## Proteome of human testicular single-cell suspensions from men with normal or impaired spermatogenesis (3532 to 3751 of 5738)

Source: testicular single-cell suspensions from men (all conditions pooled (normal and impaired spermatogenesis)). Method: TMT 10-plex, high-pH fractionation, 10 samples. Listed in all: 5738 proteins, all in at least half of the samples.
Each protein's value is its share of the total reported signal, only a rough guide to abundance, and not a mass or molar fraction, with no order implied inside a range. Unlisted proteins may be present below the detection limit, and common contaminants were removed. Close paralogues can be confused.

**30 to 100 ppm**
{"Gene": "AAR2", "Description": "Protein AAR2 homolog"}
{"Gene": "AASDHPPT", "Description": "L-aminoadipate-semialdehyde dehydrogenase-phosphopantetheinyl transferase"}
{"Gene": "ABRAXAS1", "Description": "BRCA1-A complex subunit Abraxas 1"}
{"Gene": "ABRAXAS2", "Description": "BRISC complex subunit Abraxas 2"}
{"Gene": "ACOT13", "Description": "Acyl-coenzyme A thioesterase 13"}
{"Gene": "ACOX2", "Description": "Peroxisomal acyl-coenzyme A oxidase 2"}
{"Gene": "ACTL7A", "Description": "Actin-like protein 7A"}
{"Gene": "ADAD2", "Description": "Adenosine deaminase domain-containing protein 2"}
{"Gene": "ADAM10", "Description": "Disintegrin and metalloproteinase domain-containing protein 10"}
{"Gene": "ADAM17", "Description": "Disintegrin and metalloproteinase domain-containing protein 17"}
{"Gene": "ADH1B/ADH1A/ADH1C", "Description": "All-trans-retinol dehydrogenase [NAD(+)] ADH1B"}
{"Gene": "ADPGK", "Description": "ADP-dependent glucokinase"}
{"Gene": "AGPAT1", "Description": "1-acyl-sn-glycerol-3-phosphate acyltransferase alpha"}
{"Gene": "AK7", "Description": "Adenylate kinase 7"}
{"Gene": "ALDH16A1", "Description": "Aldehyde dehydrogenase family 16 member A1"}
{"Gene": "ALKBH5", "Description": "RNA demethylase ALKBH5"}
{"Gene": "ANAPC5", "Description": "Anaphase-promoting complex subunit 5"}
{"Gene": "APOC1", "Description": "Apolipoprotein C-I"}
{"Gene": "APOE", "Description": "Apolipoprotein E"}
{"Gene": "ARHGAP12", "Description": "Rho GTPase-activating protein 12"}
{"Gene": "ARMH3", "Description": "Armadillo-like helical domain-containing protein 3"}
{"Gene": "ASCC1", "Description": "Activating signal cointegrator 1 complex subunit 1"}
{"Gene": "ASMTL", "Description": "Probable bifunctional dTTP/UTP pyrophosphatase/methyltransferase protein"}
{"Gene": "ATF7IP", "Description": "Activating transcription factor 7-interacting protein 1"}
{"Gene": "ATOX1", "Description": "Copper transport protein ATOX1"}
{"Gene": "ATPAF1", "Description": "ATP synthase mitochondrial F1 complex assembly factor 1"}
{"Gene": "ATRX", "Description": "Transcriptional regulator ATRX"}
{"Gene": "ATXN3", "Description": "Ataxin-3"}
{"Gene": "B3GAT3", "Description": "Galactosylgalactosylxylosylprotein 3-beta-glucuronosyltransferase 3"}
{"Gene": "BANF2", "Description": "Barrier-to-autointegration factor-like protein"}
{"Gene": "BBS1", "Description": "BBSome complex member BBS1"}
{"Gene": "BCKDHB", "Description": "2-oxoisovalerate dehydrogenase subunit beta, mitochondrial"}
{"Gene": "BORCS5", "Description": "BLOC-1-related complex subunit 5"}
{"Gene": "BRAT1", "Description": "Integrator complex assembly factor BRAT1"}
{"Gene": "BRK1", "Description": "Protein BRICK1"}
{"Gene": "BUD23", "Description": "18S rRNA (guanine-N(7))-methyltransferase"}
{"Gene": "C7orf25", "Description": "UPF0415 protein C7orf25"}
{"Gene": "CAP2", "Description": "Adenylyl cyclase-associated protein 2"}
{"Gene": "CAPN7", "Description": "Calpain-7"}
{"Gene": "CCDC110", "Description": "Coiled-coil domain-containing protein 110"}
{"Gene": "CCDC14", "Description": "Coiled-coil domain-containing protein 14"}
{"Gene": "CDC42EP4", "Description": "Cdc42 effector protein 4"}
{"Gene": "CDK5", "Description": "Cyclin-dependent kinase 5"}
{"Gene": "CDK9", "Description": "Cyclin-dependent kinase 9"}
{"Gene": "CDS1", "Description": "Phosphatidate cytidylyltransferase 1"}
{"Gene": "CEP290", "Description": "Centrosomal protein of 290 kDa"}
{"Gene": "CEP97", "Description": "Centrosomal protein of 97 kDa"}
{"Gene": "CFAP410", "Description": "Cilia- and flagella-associated protein 410"}
{"Gene": "CFAP52", "Description": "Cilia- and flagella-associated protein 52"}
{"Gene": "CFAP53", "Description": "Cilia- and flagella-associated protein 53"}
{"Gene": "CHP1", "Description": "Calcineurin B homologous protein 1"}
{"Gene": "CLEC16A", "Description": "Protein CLEC16A"}
{"Gene": "CLIP2", "Description": "CAP-Gly domain-containing linker protein 2"}
{"Gene": "CRTAP", "Description": "Cartilage-associated protein"}
{"Gene": "CTAGE1", "Description": "cTAGE family member 2"}
{"Gene": "CWF19L2", "Description": "CWF19-like protein 2"}
{"Gene": "DAB2", "Description": "Disabled homolog 2"}
{"Gene": "DCUN1D3", "Description": "DCN1-like protein 3"}
{"Gene": "DDX54", "Description": "ATP-dependent RNA helicase DDX54"}
{"Gene": "DHODH", "Description": "Dihydroorotate dehydrogenase (quinone), mitochondrial"}
{"Gene": "DHRS4", "Description": "Dehydrogenase/reductase SDR family member 4"}
{"Gene": "DHTKD1", "Description": "2-oxoadipate dehydrogenase complex component E1"}
{"Gene": "DLGAP4", "Description": "Disks large-associated protein 4"}
{"Gene": "DMAC2L", "Description": "ATP synthase subunit s, mitochondrial"}
{"Gene": "DMXL2", "Description": "DmX-like protein 2"}
{"Gene": "DOP1A", "Description": "Protein DOP1A"}
{"Gene": "DOP1B", "Description": "Protein DOP1B"}
{"Gene": "EARS2", "Description": "Nondiscriminating glutamyl-tRNA synthetase EARS2, mitochondrial"}
{"Gene": "ECSIT", "Description": "Evolutionarily conserved signaling intermediate in Toll pathway, mitochondrial"}
{"Gene": "EHHADH", "Description": "Peroxisomal bifunctional enzyme"}
{"Gene": "EIF1", "Description": "Eukaryotic translation initiation factor 1"}
{"Gene": "EMB", "Description": "Embigin"}
{"Gene": "EPM2AIP1", "Description": "EPM2A-interacting protein 1"}
{"Gene": "ERGIC3", "Description": "Endoplasmic reticulum-Golgi intermediate compartment protein 3"}
{"Gene": "EXOG", "Description": "Nuclease EXOG, mitochondrial"}
{"Gene": "FABP5", "Description": "Fatty acid-binding protein 5"}
{"Gene": "FBXO3", "Description": "F-box only protein 3"}
{"Gene": "FKBP10", "Description": "Peptidyl-prolyl cis-trans isomerase FKBP10"}
{"Gene": "FKBP15", "Description": "FK506-binding protein 15"}
{"Gene": "FLYWCH2", "Description": "FLYWCH family member 2"}
{"Gene": "FN3K", "Description": "Fructosamine-3-kinase"}
{"Gene": "FNTA", "Description": "Protein farnesyltransferase/geranylgeranyltransferase type-1 subunit alpha"}
{"Gene": "FUCA2", "Description": "Plasma alpha-L-fucosidase"}
{"Gene": "GALNS", "Description": "N-acetylgalactosamine-6-sulfatase"}
{"Gene": "GAR1", "Description": "H/ACA ribonucleoprotein complex subunit 1"}
{"Gene": "GFUS", "Description": "GDP-L-fucose synthase"}
{"Gene": "GSDME", "Description": "Gasdermin-E"}
{"Gene": "GSTA4", "Description": "Glutathione S-transferase A4"}
{"Gene": "GTF3C1", "Description": "General transcription factor 3C polypeptide 1"}
{"Gene": "GTPBP1", "Description": "GTP-binding protein 1"}
{"Gene": "GTPBP10", "Description": "GTP-binding protein 10"}
{"Gene": "HABP4", "Description": "Intracellular hyaluronan-binding protein 4"}
{"Gene": "HCCS", "Description": "Holocytochrome c-type synthase"}
{"Gene": "HERC1", "Description": "Probable E3 ubiquitin-protein ligase HERC1"}
{"Gene": "HINT1", "Description": "Adenosine 5'-monophosphoramidase HINT1"}
{"Gene": "HLCS", "Description": "Biotin--protein ligase"}
{"Gene": "HMGN3", "Description": "High mobility group nucleosome-binding domain-containing protein 3"}
{"Gene": "HSF1", "Description": "Heat shock factor protein 1"}
{"Gene": "HSP90AA4P", "Description": "Putative heat shock protein HSP 90-alpha A4"}
{"Gene": "HYCC1/HYCC2", "Description": "Hyccin"}
{"Gene": "INPP5A", "Description": "Inositol polyphosphate-5-phosphatase A"}
{"Gene": "INPP5F", "Description": "Phosphatidylinositide phosphatase SAC2"}
{"Gene": "INTS3", "Description": "Integrator complex subunit 3"}
{"Gene": "INTS9", "Description": "Integrator complex subunit 9"}
{"Gene": "IRF2BPL", "Description": "Probable E3 ubiquitin-protein ligase IRF2BPL"}
{"Gene": "IWS1", "Description": "Protein IWS1 homolog"}
{"Gene": "LIG1", "Description": "DNA ligase 1"}
{"Gene": "LPGAT1", "Description": "Acyl-CoA:lysophosphatidylglycerol acyltransferase 1"}
{"Gene": "LPIN2/LPIN1", "Description": "Phosphatidate phosphatase LPIN2"}
{"Gene": "LRRC57", "Description": "Leucine-rich repeat-containing protein 57"}
{"Gene": "LUC7L", "Description": "Putative RNA-binding protein Luc7-like 1"}
{"Gene": "MAP1LC3A/MAP1LC3B/MAP1LC3B2", "Description": "Microtubule-associated protein 1 light chain 3 alpha"}
{"Gene": "MBNL1/MBNL3/MBNL2", "Description": "Muscleblind-like protein 1"}
{"Gene": "MEAK7", "Description": "MTOR-associated protein MEAK7"}
{"Gene": "MED25", "Description": "Mediator of RNA polymerase II transcription subunit 25"}
{"Gene": "METAP1", "Description": "Methionine aminopeptidase 1"}
{"Gene": "METTL3", "Description": "N(6)-adenosine-methyltransferase catalytic subunit METTL3"}
{"Gene": "MIDEAS", "Description": "Mitotic deacetylase-associated SANT domain protein"}
{"Gene": "MLYCD", "Description": "Malonyl-CoA decarboxylase, mitochondrial"}
{"Gene": "MPRIP", "Description": "Myosin phosphatase Rho-interacting protein"}
{"Gene": "MRPL37", "Description": "Large ribosomal subunit protein mL37"}
{"Gene": "MRPL53", "Description": "Large ribosomal subunit protein mL53"}
{"Gene": "MRPL9", "Description": "Large ribosomal subunit protein bL9m"}
{"Gene": "MSTO1", "Description": "Protein misato homolog 1"}
{"Gene": "MT-ATP6", "Description": "ATP synthase F(0) complex subunit a"}
{"Gene": "NAGA", "Description": "Alpha-N-acetylgalactosaminidase"}
{"Gene": "NDUFA6", "Description": "NADH dehydrogenase [ubiquinone] 1 alpha subcomplex subunit 6"}
{"Gene": "NDUFB1", "Description": "NADH dehydrogenase [ubiquinone] 1 beta subcomplex subunit 1"}
{"Gene": "NDUFV3", "Description": "NADH dehydrogenase [ubiquinone] flavoprotein 3, mitochondrial"}
{"Gene": "NHEJ1", "Description": "Non-homologous end-joining factor 1"}
{"Gene": "NHLRC3", "Description": "NHL repeat-containing protein 3"}
{"Gene": "NLRP4", "Description": "NACHT, LRR and PYD domains-containing protein 4"}
{"Gene": "NME7", "Description": "Nucleoside diphosphate kinase homolog 7"}
{"Gene": "NOL9", "Description": "Polynucleotide 5'-hydroxyl-kinase NOL9"}
{"Gene": "NOP9", "Description": "Nucleolar protein 9"}
{"Gene": "NOSIP", "Description": "Nitric oxide synthase-interacting protein"}
{"Gene": "ORC5", "Description": "Origin recognition complex subunit 5"}
{"Gene": "P4HA2", "Description": "Prolyl 4-hydroxylase subunit alpha-2"}
{"Gene": "PARD3", "Description": "Partitioning defective 3 homolog"}
{"Gene": "PAXBP1", "Description": "PAX3- and PAX7-binding protein 1"}
{"Gene": "PDE5A", "Description": "cGMP-specific 3',5'-cyclic phosphodiesterase"}
{"Gene": "PDRG1", "Description": "p53 and DNA damage-regulated protein 1"}
{"Gene": "PHYHD1", "Description": "Phytanoyl-CoA dioxygenase domain-containing protein 1"}
{"Gene": "PIGK", "Description": "GPI-anchor transamidase"}
{"Gene": "PIH1D1", "Description": "PIH1 domain-containing protein 1"}
{"Gene": "PIWIL4", "Description": "Piwi-like protein 4"}
{"Gene": "POC5", "Description": "Centrosomal protein POC5"}
{"Gene": "PPP1R12C", "Description": "Protein phosphatase 1 regulatory subunit 12C"}
{"Gene": "PRIM1", "Description": "DNA primase small subunit"}
{"Gene": "PRKAG1", "Description": "5'-AMP-activated protein kinase subunit gamma-1"}
{"Gene": "PRPF38A", "Description": "Pre-mRNA-splicing factor 38A"}
{"Gene": "PUM2", "Description": "Pumilio homolog 2"}
{"Gene": "PWP2", "Description": "Periodic tryptophan protein 2 homolog"}
{"Gene": "RAB27A", "Description": "Ras-related protein Rab-27A"}
{"Gene": "RABL2B/RABL2A", "Description": "Rab-like protein 2B"}
{"Gene": "RABL6", "Description": "Rab-like protein 6"}
{"Gene": "RAP2B", "Description": "Ras-related protein Rap-2b"}
{"Gene": "RCN3", "Description": "Reticulocalbin-3"}
{"Gene": "RCOR3", "Description": "REST corepressor 3"}
{"Gene": "RDH13", "Description": "Retinol dehydrogenase 13"}
{"Gene": "RERE", "Description": "Arginine-glutamic acid dipeptide repeats protein"}
{"Gene": "REXO4", "Description": "RNA exonuclease 4"}
{"Gene": "RFTN1", "Description": "Raftlin"}
{"Gene": "RIGI", "Description": "Antiviral innate immune response receptor RIG-I"}
{"Gene": "RPF2", "Description": "Ribosome production factor 2 homolog"}
{"Gene": "RPP30", "Description": "Ribonuclease P protein subunit p30"}
{"Gene": "RPS26/RPS26P11", "Description": "Small ribosomal subunit protein eS26"}
{"Gene": "RPS6KA3", "Description": "Ribosomal protein S6 kinase alpha-3"}
{"Gene": "RPS6KA5", "Description": "Ribosomal protein S6 kinase alpha-5"}
{"Gene": "RRP15", "Description": "RRP15-like protein"}
{"Gene": "RTN1", "Description": "Reticulon-1"}
{"Gene": "RUSF1", "Description": "RUS family member 1"}
{"Gene": "SAP30", "Description": "Histone deacetylase complex subunit SAP30"}
{"Gene": "SBF1", "Description": "Myotubularin-related protein 5"}
{"Gene": "SCRN2", "Description": "Secernin-2"}
{"Gene": "SDHD", "Description": "Succinate dehydrogenase [ubiquinone] cytochrome b small subunit, mitochondrial"}
{"Gene": "SELENOS", "Description": "Selenoprotein S"}
{"Gene": "SETD1A", "Description": "Histone-lysine N-methyltransferase SETD1A"}
{"Gene": "SFSWAP", "Description": "Splicing factor, suppressor of white-apricot homolog"}
{"Gene": "SIRT1", "Description": "NAD-dependent protein deacetylase sirtuin-1"}
{"Gene": "SLC25A6", "Description": "ADP/ATP translocase 3"}
{"Gene": "SLC27A4", "Description": "Long-chain fatty acid transport protein 4"}
{"Gene": "SMAP1", "Description": "Stromal membrane-associated protein 1"}
{"Gene": "SMARCD2", "Description": "SWI/SNF-related matrix-associated actin-dependent regulator of chromatin subfamily D member 2"}
{"Gene": "SPAG5", "Description": "Sperm-associated antigen 5"}
{"Gene": "SPAG7", "Description": "Sperm-associated antigen 7"}
{"Gene": "STAR", "Description": "Steroidogenic acute regulatory protein, mitochondrial"}
{"Gene": "SYNPO", "Description": "Synaptopodin"}
{"Gene": "TASOR2", "Description": "Protein TASOR 2"}
{"Gene": "TATDN3", "Description": "Deoxyribonuclease TATDN3"}
{"Gene": "TBC1D2B", "Description": "TBC1 domain family member 2B"}
{"Gene": "TBCC", "Description": "Tubulin-specific chaperone C"}
{"Gene": "TIGAR", "Description": "Fructose-2,6-bisphosphatase TIGAR"}
{"Gene": "TIMMDC1", "Description": "Complex I assembly factor TIMMDC1, mitochondrial"}
{"Gene": "TM7SF2", "Description": "Delta(14)-sterol reductase TM7SF2"}
{"Gene": "TMA7", "Description": "Translation machinery-associated protein 7"}
{"Gene": "TMEM97", "Description": "Sigma intracellular receptor 2"}
{"Gene": "TNRC6B", "Description": "Trinucleotide repeat-containing gene 6B protein"}
{"Gene": "TPD52", "Description": "Tumor protein D52"}
{"Gene": "TRA2A", "Description": "Transformer-2 protein homolog alpha"}
{"Gene": "TRAFD1", "Description": "TRAF-type zinc finger domain-containing protein 1"}
{"Gene": "TRAPPC2L", "Description": "Trafficking protein particle complex subunit 2-like protein"}
{"Gene": "TRIM33", "Description": "E3 ubiquitin-protein ligase TRIM33"}
{"Gene": "TRIP10", "Description": "Cdc42-interacting protein 4"}
{"Gene": "TRIP4", "Description": "Activating signal cointegrator 1"}
{"Gene": "TSBP1", "Description": "Testis-expressed basic protein 1"}
{"Gene": "TTC17", "Description": "Tetratricopeptide repeat protein 17"}
{"Gene": "TTC33", "Description": "Tetratricopeptide repeat protein 33"}
{"Gene": "TTC39C", "Description": "Tetratricopeptide repeat protein 39C"}
{"Gene": "TUSC3", "Description": "Dolichyl-diphosphooligosaccharide--protein glycosyltransferase subunit TUSC3"}
{"Gene": "U2AF1", "Description": "Splicing factor U2AF 35 kDa subunit"}
{"Gene": "UBE2E2", "Description": "Ubiquitin-conjugating enzyme E2 E2"}
{"Gene": "USP16", "Description": "Ubiquitin carboxyl-terminal hydrolase 16"}
{"Gene": "VCY", "Description": "Testis-specific basic protein Y 1"}
{"Gene": "VMA21", "Description": "Vacuolar ATPase assembly integral membrane protein VMA21"}
{"Gene": "VPS16", "Description": "Vacuolar protein sorting-associated protein 16 homolog"}
{"Gene": "VPS51", "Description": "Vacuolar protein sorting-associated protein 51 homolog"}
{"Gene": "VTA1", "Description": "Vacuolar protein sorting-associated protein VTA1 homolog"}
{"Gene": "ZER1", "Description": "Protein zer-1 homolog"}
{"Gene": "ZNRF2", "Description": "E3 ubiquitin-protein ligase ZNRF2"}